## smarcal1, SWI/SNF-related matrix-associated actin-dependent regulator of chromatin subfamily A-like protein 1, Xenopus laevis [Q498E7]

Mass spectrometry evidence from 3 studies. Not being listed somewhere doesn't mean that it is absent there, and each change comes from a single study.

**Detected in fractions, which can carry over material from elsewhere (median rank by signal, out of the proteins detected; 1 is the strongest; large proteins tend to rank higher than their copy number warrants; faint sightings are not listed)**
- egg extract, chromatin [#240 of 1100 (2 studies, 190 to 290)]

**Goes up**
- UV-C irradiated DNA vs untreated DNA — sperm chromatin re-isolated from Xenopus laevis egg extract — 3.5x (n=4)
- UV-C (2000 J/m2) treated vs untreated sperm chromatin, both in mock-depleted extract — chromatin-bound proteins from sperm chromatin incubated in Xenopus laevis egg extract — 17x (n=4)

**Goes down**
- Polk depletion vs mock depletion, on UV-C treated sperm chromatin — chromatin-bound proteins from sperm chromatin incubated in Xenopus laevis egg extract — 3.9x (n=4)

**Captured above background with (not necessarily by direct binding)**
- DNA beads vs control — DNA-bead pull-downs from Xenopus laevis egg extract — 3.2x (n=4)